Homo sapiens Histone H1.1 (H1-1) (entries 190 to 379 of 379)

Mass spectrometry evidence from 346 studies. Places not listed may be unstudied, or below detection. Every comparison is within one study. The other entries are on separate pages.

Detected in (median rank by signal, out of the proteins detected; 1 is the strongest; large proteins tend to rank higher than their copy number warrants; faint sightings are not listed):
- SK-MEL-2 cells  #4000 of 8000 (1 study)
- LPS141 cells  #4100 of 8200 (1 study)
- pericytes  #3700 of 6500 (1 study)
- bile duct  #3100 of 4600 (1 study)
- MEL202 R625G-DEG cells  #4100 of 7900 (1 study)
- right atrium  #3400 of 5200 (2 studies, 3000 to 3700)
- granulosa cells  #3500 of 5700 (1 study)
- osteoblasts  #4000 of 7100 (1 study)
- WM239A cells  #4000 of 7200 (1 study)
- memory T cells  #3600 of 5500 (1 study)
- pancreatic tumor  #4400 of 8200 (2 studies, 3400 to 5500)
- cultured breast cell line  #4100 of 6900 (1 study)
- endothelial colony forming cells  #4600 of 8300 (1 study)
- cardiac endothelial cells  #4600 of 8400 (1 study)
- Ewing sarcoma xenograft tumors (Homo sapiens with Mus musculus)  #3800 of 5600 (1 study)
- DKFZ-BT66 cells  #3800 of 5700 (1 study)
- exocrine pancreas parenchyma  #3900 of 5900 (1 study)
- skin organoid epidermis  #4600 of 7100 (1 study)
- HCT116 cells  #5200 of 9000 (1 study)
- head and neck squamous cell carcinoma tumor  #5300 of 9200 (1 study)
- PSN1 cells  #5300 of 8900 (1 study)
- mobilized peripheral blood CD34+ cells  #5100 of 8300 (1 study)
- mesenchymal stem cells  #4800 of 7200 (2 studies, 4700 to 4800)
- ARPE-19 cells  #5100 of 8300 (1 study)
- fibroblasts (Homo sapiens with human cytomegalovirus)  #4600 of 6600 (1 study)
- thoracic aorta  #4700 of 6800 (1 study)
- lymphoma cell lines  #5500 of 9100 (1 study)
- fibroblasts (Homo sapiens with Murine respirovirus)  #5000 of 7300 (1 study)
- synovial membrane  #4900 of 7000 (1 study)
- blood outgrowth endothelial cells  #5300 of 8300 (1 study)
- kidney tubular epithelial cells  #5600 of 9200 (1 study)
- HFFF-TERT fibroblasts (Homo sapiens with Human betaherpesvirus 5)  #5300 of 7800 (1 study)
- leukemic stem/progenitor cells  #5400 of 7800 (1 study)
- 1321N1 cells  #6300 of 11000 (1 study)
- LS180 cells  #7600 of 11000 (1 study)

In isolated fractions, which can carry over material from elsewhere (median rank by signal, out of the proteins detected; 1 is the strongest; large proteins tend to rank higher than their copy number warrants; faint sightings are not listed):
- UL3 cells, acid-soluble proteins  #10 of 340 (1 study)
- T cells, extracellular vesicles  #15 of 560 (1 study)
- NCCIT cells, membranes  #60 of 3400 (1 study)
- U2OS cells, chromatin  #87 of 4400 (2 studies, 76 to 98)
- Jurkat cells, extracellular vesicles  #65 of 1600 (1 study)
- BEAS-2B cells, nucleus  #190 of 3600 (1 study)
- Huh7 cells, nucleus  #240 of 4200 (1 study)
- U2OS cells, SDS-insoluble fraction  #120 of 1000 (1 study)
- U2OS cells, nucleus  #210 of 2300 (2 studies, 70 to 350)
- Huh7 cells, polysomes (Homo sapiens with Poliovirus)  #160 of 990 (1 study)
- naive pluripotent stem cells, chromatin  #400 of 5600 (1 study)
- Huh7 cells, polysomes  #180 of 990 (1 study)
- Huh7 cells, polysomes (Homo sapiens with Zika virus)  #220 of 960 (1 study)
- virions (Zaire ebolavirus with Homo sapiens)  #420 of 3300 (1 study)
- Huh7 cells, polysomes (Homo sapiens with Dengue virus)  #250 of 880 (1 study)
- fetal cortex cerebroids, cellular CHAPS-soluble fraction  #460 of 2700 (1 study)
- RPE1 cells, chromatin  #640 of 4600 (1 study)
- U2OS cells, microtubule-enriched residue  #580 of 2800 (1 study)
- foreskin fibroblasts, nucleus  #760 of 4500 (1 study)
- engineered vascular tissue, ECM-enriched extract (guanidine)  #1100 of 7800 (1 study)
- IMR-90 cells, insoluble fraction  #1100 of 7300 (1 study)
- HEK293 cells, chromatin  #1200 of 4500 (1 study)

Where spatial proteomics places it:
- chromatin  U2OS cells

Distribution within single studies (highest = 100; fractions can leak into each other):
- upper aerodigestive tract cancer cell lines 100, esophagus cancer cell lines 64, thyroid cancer cells 57, liver cancer cell lines 37, down to autonomic ganglia cancer cell lines 4
- HCC1937 cells 100, HCC70 cells 86, HCC1569 cells 73, HCC1187 cells 60, down to LCC2 cells 22
- HCC1143 cells 100, HCC38 cells 72, SUM149PT cells 67, BT-20 cells 50, down to MCF7 cells 13
- HCC1599 cells 100, HCC2157 cells 84, MDA-MB-468 cells 83, HCC1937 cells 55, down to MDA-MB-453 cells 18
- embryoid bodies 100, induced pluripotent stem cells 44, foreskin fibroblasts 17
- induced pluripotent stem cells 100, RKO cells 7, HT-29 cells 5
- embryonic stem cells 100, embryoid bodies 78, foreskin fibroblasts 48
- embryonic stem cells 100, embryoid bodies 94, foreskin fibroblasts 32
- SK-MEL-1 cells 100, RPMI-7951 cells 20, A375 cells 15, SH-4 cells 9, down to G-361 cells 6
- REH cells 100, COG-LL-402h cells 90, 380 cells 54, COG-LL-355h cells 41, down to MOLT-4 cells 4
- KYSE-270 cells 100, COR-L24 cells 4
- NUGC cells 100, HFE cells 64
- Jurkat cells 100, HEK293T cells 94, CAL-33 cells 72, SK-N-AS cells 43
- U2OS cells 100, RPE1 cells 6, HEK293T cells 2, HCT116 cells 1
- Huh7 cells 100, HuH-1 cells 24, HLE cells 20, HLF cells 17, down to HepG2 cells 1
- NCI-H1975 cells 100, A431 cells 89, SK-MEL-2 cells 9, LPS141 cells 9
- U2OS cells 100, HEK293 cells 3
- IGROV1 cells 100, OVSAHO cells 10, CaOV3 cells 9, ES-2 cells 8, down to KURAMOCHI cells 7
- fractions of neural stem cells: nucleus 100, whole 45, cytosol 42

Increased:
- primary human brain astrocytes cultured from healthy cortical tissue | SARS-CoV-2 infection vs mock | 3.1-fold (n=3)
- primary human brain astrocytes cultured from healthy cortical tissue | HIV-1 and SARS-CoV-2 co-infection vs mock | 3.4-fold (n=3)
- primary B cells isolated from human peripheral blood and cultured | EBV infection (4 days) vs uninfected | 2.1-fold (n=3)
- primary B cells isolated from human peripheral blood and cultured | EBV infection (7 days) vs uninfected | 2.9-fold (n=3)
- embryoid bodies differentiated from human hi12 iPSCs vs human hi12 induced pluripotent stem cells | embryoid bodies vs iPSCs | 2.2-fold (n=3)
- human H9 embryonic stem cells grown on Matrigel after passage on mouse feeder fibroblasts | DAP5 shRNA knockdown vs non-targeting shRNA | 4.4-fold (n=4)
- FACS-sorted erythroid cells from in vitro differentiation of human CD34+ hematopoietic stem and progenitor cells | polychromatophilic stage vs late basophilic stage | 1.8-fold (n=4)
- acid-extracted nuclear proteins from human H9 embryonic stem cells | naive (passage 12 of conversion) vs primed hESCs | 110-fold (n=4)
- acid-extracted nuclear proteins from human H9 embryonic stem cells | passage 9 of conversion vs primed hESCs | 140-fold (n=4)
- human HL-60 acute myeloid leukemia cells | venetoclax-azacitidine resistant subline vs parental | 6.7-fold (n=4)
- human induced pluripotent stem cells 201B7 vs human dermal fibroblasts HDF1388 in culture | iPSC 201B7 vs parental dermal fibroblasts | 5-fold (n=3)
- human NGN3-inducible iPSC-derived neurons (NGN3m line) differentiated in culture | day 1 vs day 0 of doxycycline-induced NGN3 differentiation | 1.9-fold (n=3)
- human K029A melanoma cells | chronic BRAF-inhibitor resistant vs parental, both DMSO-treated | 7.1-fold (n=3)
- human K029A melanoma cells | pitavastatin plus GGPP vs pitavastatin alone, in BRAF-inhibitor resistant cells | 1.3-fold (n=3)
- fresh-frozen tumour tissue from patients with liver or bile duct cancers | hepatocellular carcinoma vs intrahepatic cholangiocarcinoma on normal liver | 24-fold (n=6)
- human MDA-MB-231 triple-negative breast cancer cells | cisplatin-resistant vs cisplatin-sensitive | 3-fold (n=3)
- human MM.1S multiple myeloma cells | E14 (1 µM, 18 h) vs DMSO | 1.5-fold (n=4)
- human MOLM-14 acute myeloid leukemia cells | 100 nM crenolanib vs DMSO control | 1.4-fold (n=3)
- neurons differentiated from human pluripotent stem cells | fragile X syndrome vs control | quantified only in FXS (n=4)
- in vitro differentiated human SGBS adipocytes | 10 µM TBBPA vs DMSO (8 days) | 2.4-fold (n=4)
- human SKOV3-IP1 ovarian cancer cells | 500 nM decitabine vs untreated | 42-fold (n=3)
- chromatin fraction of human U2OS cells | H2O2 (60 min) vs untreated | 2.3-fold (n=4)

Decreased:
- human 22Rv1 prostate cancer cells vs human RWPE-1 benign prostate epithelial cells | 22Rv1 prostate cancer cells vs benign RWPE-1 cells, both in MEM | quantified only in RWPE-1 MEM (n=3)
- human A375 melanoma cells | A922500 (DGAT1 inhibitor, 72 h) vs untreated | 2.2-fold (n=3)
- adrenal gland tissue from children | adrenocortical tumour vs normal adrenal tissue | 1.7-fold (n=32)
- human ASC/TERT1 adipose-derived mesenchymal stem cells carrying an empty vector | osteogenic induction for 14 days vs growth medium (day 0), mock control cells | 1.7-fold (n=3)
- primary B cells isolated from human peripheral blood and cultured | EBV infection (2 days) vs uninfected | 2.2-fold (n=3)
- human Calu-3 lung adenocarcinoma cells | alpha variant SARS-CoV-2 (7 days) vs not infected | 1.7-fold (n=3)
- chondrocytes freshly isolated from knee cartilage of people with osteoarthritis | high-grade (degraded) vs low-grade (intact) cartilage from the same patients | 1.6-fold (n=68)
- human cerebral organoids derived from stem cells | day 43 vs day 0 of differentiation | 2-fold (n=4)
- human cerebral organoids derived from stem cells | day 70 vs day 0 of differentiation | 2.9-fold (n=4)
- human cerebral organoids derived from stem cells | day 120 vs day 0 of differentiation | 2.4-fold (n=4)
- adipocytes differentiated in culture from stromal vascular fraction cells of human subcutaneous adipose tissue | rosiglitazone vs solvent control | 1.8-fold (n=7)
- esophageal biopsies from humans | Barrett's esophagus vs normal esophagus | 4.7-fold (n=5)
- human Hep3B hepatoma cells with endogenous PNPLA3 (HiBiT-tagged) | PNPLA3-I148M vs wild-type PNPLA3 | 1.7-fold (n=8)
- human Hep3B hepatoma cells with endogenous PNPLA3 (HiBiT-tagged) | PNPLA3-I148M vs wild-type PNPLA3, both treated with oleic acid for 16 h | 1.9-fold (n=8)
- human induced pluripotent stem cells undergoing hepatogenic differentiation | day 12 of hepatogenic differentiation vs day 0 undifferentiated | 12-fold (n=4)
- human embryonic stem cell-derived skeletal muscle myotubes (GENEA016 line) differentiated in culture | testosterone, follistatin and myokine cocktail combined vs untreated | 2.5-fold (n=3)
- human embryonic stem cell-derived skeletal muscle myotubes (GENEA016 line) differentiated in culture | follistatin vs untreated | 1.9-fold (n=3)
- human HFF-1 foreskin fibroblasts | HCMV infection (72 h) vs mock, in wild-type cells | 2.9-fold (n=4)
- human Hs578T breast cancer cells | CD44 siRNA knockdown vs control | 1.7-fold (n=3)
- human Huh7 hepatoma cells | SARS-CoV infection (24 h) vs mock | 5.7-fold (n=3)
- human Huh7 hepatoma cells | SARS-CoV infection (48 h) vs mock | 3.6-fold (n=3)
- NP-40-insoluble fraction of human IMR90 lung fibroblasts | replicative senescent vs proliferative | 2.5-fold (n=4)
- NP-40-insoluble fraction of human IMR90 lung fibroblasts | replicative senescent vs proliferative, both ATP-supplemented | 2.4-fold (n=4)
- NP-40-soluble fraction of human IMR90 lung fibroblasts | replicative senescent vs proliferative, both ATP-supplemented | 1.7-fold (n=4)
- total lysate of human IMR90 lung fibroblasts | replicative senescent vs proliferative | 2.2-fold (n=4)
- proliferative early-passage human IMR90 lung fibroblasts | Inflachromene (5 days) vs untreated | 6.5-fold (n=3)
- proliferative early-passage human IMR90 lung fibroblasts | serum starvation (0.01% FBS, 1 day) vs complete medium | 2.7-fold (n=3)
- proliferative early-passage human IMR90 lung fibroblasts | hydrogen peroxide (2 h, lysed 24 h later) vs untreated | 1.7-fold (n=3)
- human IMR90 lung fibroblasts | replicative senescence vs proliferative cells | 1.8-fold (n=4)
- human IMR90 lung fibroblasts | replicative senescence vs proliferative, both treated with 8 uM Bortezomib for 4 h | 1.6-fold (n=4)
- induced hepatocytes differentiated from human iPSCs in culture vs human induced pluripotent stem cells | induced hepatocytes vs iPSCs, both control | 4.1-fold (n=5)
- human hiPSC-derived Ngn2-induced neurons vs human hiPSCs | Ngn2-induced neurons (18 days) vs hiPSCs | 2-fold (n=2)
- human iPSC-derived cells carrying doxycycline-inducible NGN2, cultured feeder-free | day 7 of neuronal induction vs undifferentiated iPSCs | 1.9-fold (n=3)
- human iPSC-derived cells carrying doxycycline-inducible NGN2, cultured feeder-free | day 14 of neuronal induction vs undifferentiated iPSCs | 2.3-fold (n=3)
- human ChiPS4 induced pluripotent stem cells | ML792 (400 nM, 48 h) vs DMSO vehicle | 2.4-fold (n=4)
- human induced pluripotent stem cells differentiated into keratinocytes in culture | day 17 of differentiation vs day 0 | 2.6-fold (n=5)
- human KOLF2.1J iPSCs differentiated into neurons in culture | day 3 of neuronal differentiation vs undifferentiated iPSCs | 4.2-fold (n=5)
- human KOLF2.1J iPSCs differentiated into neurons in culture | day 7 of neuronal differentiation vs undifferentiated iPSCs | 7.4-fold (n=5)
- human KOLF2.1J iPSCs differentiated into neurons in culture | day 14 of neuronal differentiation vs undifferentiated iPSCs | quantified only in day 0 (n=5)
- human KOLF2.1J iPSCs differentiated into neurons in culture | day 21 of neuronal differentiation vs undifferentiated iPSCs | quantified only in day 0 (n=5)
- human KOLF2.1J iPSCs differentiated into neurons in culture | day 28 of neuronal differentiation vs undifferentiated iPSCs | quantified only in day 0 (n=5)
- human NGN3-inducible iPSC-derived neurons (NGN3m line) differentiated in culture | day 3 vs day 0 of doxycycline-induced NGN3 differentiation | quantified only in Day 0 (n=3)
- human NGN3-inducible iPSC-derived neurons (NGN3m line) differentiated in culture | day 5 vs day 0 of doxycycline-induced NGN3 differentiation | quantified only in Day 0 (n=3)
- human MCF10A cells | TGF-β1 (10 days) vs untreated | 1.6-fold (n=2)
- human MEL202 uveal melanoma cells with SF3B1 R625G mutation | talazoparib (50 nM, 48 h) vs DMSO | 1.4-fold (n=3)
- human PC3 prostate cancer cells vs human RWPE-1 benign prostate epithelial cells | PC3 prostate cancer cells vs benign RWPE-1 cells, both in MEM | quantified only in RWPE-1 MEM (n=3)
- human PSN1 pancreatic cancer cells | JNJ-64619178 plus indisulam (96 h) vs DMSO | 4.2-fold (n=8)
- human RD embryonal rhabdomyosarcoma cells | STAU1 knockdown vs control | 4-fold (n=3)
- human RPTEC/TERT1 renal proximal tubular epithelial cells | FLCN knockout vs FLCN wild-type | 2.1-fold (n=3)
- full-thickness skin biopsies from leg wounds of healthy older adults | 2 days after wounding vs 1 day after wounding | 1.9-fold (n=14)
- human U2OS osteosarcoma cells | Nutlin-3a (24 h) vs DMSO, in RFX7 knock-out cells | 1.8-fold (n=10)
- human U-2 OS osteosarcoma cells | CPSF6 knockdown vs non-silencing control, both at 32 °C | 1.6-fold (n=4)
- human U-2 OS osteosarcoma cells | CPSF6 knockdown vs non-silencing control, both at 39 °C | 1.6-fold (n=4)
- human U-2 OS osteosarcoma cells | IFN-γ (24 h) vs untreated control at 24 h | 1.6-fold (n=3)
- human WI-38 fibroblast cells | aging vs control | 23-fold
- human WPMY-1 prostate stromal cells | miR-141 overexpression vs scrambled control | 1.6-fold (n=3)

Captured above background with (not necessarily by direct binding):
- GFP pull-downs from chromatin-enriched fractions of human cells | mutant GFP-ELOF1 pull-down vs GFP alone, after UV | quantified only in ELOF1 mutant UV (n=4)
- EdU-labelled chromatin pull-downs from human cultured cells | 1 µM EdU vs no EdU | 14-fold (n=3)
- EdU-labelled chromatin pull-downs from human cultured cells | 50 µM EdU vs no EdU | 10-fold (n=3)
- Strep-Tactin pull-downs from human HEK293T cell lysate | H1.2 pull-down vs empty beads | quantified only in H1.2 (n=3)
- anti-GATA4 pull-downs from nuclear extracts of human iPSC-derived cardiac progenitors | anti-GATA4 pull-down from wild-type vs GATA4-knockout cells | quantified only in wild type (n=3)
- anti-MFN2 immunoprecipitations from human MShef11 embryonic stem cells vs anti-IgG control immunoprecipitations from human MShef11 embryonic stem cells | MFN2 pull-down vs IgG control pull-down, in wild-type cells | 19-fold (n=3)
- E6 co-immunoprecipitations from human normal oral keratinocytes | HPV16 E6 co-immunoprecipitation vs empty vector control | 2.3-fold (n=4)
- E7 co-immunoprecipitates from human normal oral keratinocytes transduced with HPV16 E7 or empty vector | HPV16 E7 IP vs empty-vector IP | 2.3-fold (n=3)
- anti-GFP pull-downs from human U2OS (FRT) cells expressing GFP-tagged proteins | PARP1-GFP pull-down vs GFP alone, unirradiated | 6.6-fold (n=4)
- anti-GFP pull-downs from human U2OS (FRT) cells expressing GFP-tagged proteins | PARP1-GFP pull-down vs GFP alone, both UV-C irradiated | 12-fold (n=4)
- EdU-labelled nascent chromatin captured by iPOC from human U2OS cells | EdU-labelled nascent chromatin capture vs no-EdU control | 9.7-fold (n=6)
- anti-GFP pull-downs from human U2OS cells | GFP-TPX2 pull-down vs GFP alone | 6.7-fold (n=3)
- anti-RPA70 immunoprecipitates from FACS-sorted G1-phase human U-2 OS FUCCI cells vs anti-IgG control immunoprecipitates from FACS-sorted G1-phase human U-2 OS FUCCI cells | RPA70 pull-down vs IgG control | 2.1-fold (n=4)
- pull-downs from lysates of BRCA1-corrected human UWB1.289 ovarian cancer cells | MXP probe pull-down vs DMSO beads | quantified only in Corrected MXP (n=2)
- pull-downs from lysates of BRCA1-corrected human UWB1.289 ovarian cancer cells | MXP probe pull-down vs negative-control probe MXP-NC | quantified only in Corrected MXP (n=2)

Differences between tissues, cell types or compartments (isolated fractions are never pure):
- Homo sapiens | blood outgrowth endothelial cells vs umbilical vein endothelial cells, both untreated | 5.4-fold lower (n=3)
- archival FFPE triple-negative breast cancer tissue, laser-microdissected cellular neighborhoods | immune-enriched vs tumor-enriched cellular neighborhood | 1.9-fold higher (n=4)
- Homo sapiens CD4+ T cells | nucleus vs cytosol, resting cells | 9.3-fold higher (n=3)
- Homo sapiens | cultured fibroblasts vs cultured keratinocytes | 20-fold lower (n=5)
- laser-microdissected epithelial cells from human fallopian tube lesions and high-grade serous carcinoma | FOXJ1-positive vs FOXJ1-negative epithelium | 1.6-fold lower (n=25)
- Homo sapiens | foreskin fibroblasts vs H9 embryonic stem cells | 2-fold lower (n=3)
- Homo sapiens | foreskin fibroblasts vs HS980 embryonic stem cells | 3.1-fold lower (n=3)
- Homo sapiens foreskin fibroblasts | nuclear vs cytoplasmic fraction, mock-infected | quantified only in Nucleus mock (n=3)
- Homo sapiens | immortalized HCMEC/D3 cells vs primary HBMVEC | 1.9-fold lower (n=3)
- Homo sapiens | HepG2 cells vs PH5CH hepatocytes | 110-fold lower (n=3)
- Homo sapiens | HLE cells vs PH5CH hepatocytes | 3-fold higher (n=3)
- Homo sapiens | HT-29 cells vs iPSCs | 19-fold lower (n=3)
- Homo sapiens | hiPS cells vs HEK293 cells, both carrying inducible KRAB-dCas9 | 11-fold lower (n=3)
- human neural stem cells | nucleus vs whole cell input | 2.1-fold higher (n=4)
- human neural stem cells | nucleus vs cytosol | 2.4-fold higher (n=4)
- Homo sapiens | RKO cells vs iPSCs | 15-fold lower (n=3)
- Homo sapiens | SCC-25 cells vs HSC-6 cells | 4.1-fold higher (n=3)

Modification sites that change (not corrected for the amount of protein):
- S2 phosphorylation (Q02539): human U2OS osteosarcoma cells | ionizing irradiation vs untreated, urea lysis | 2.6-fold higher (n=3)
- S2 phosphorylation (Q02539): human U2OS osteosarcoma cells | ionizing irradiation vs untreated, RNA-Bee lysis | 3.1-fold higher (n=3)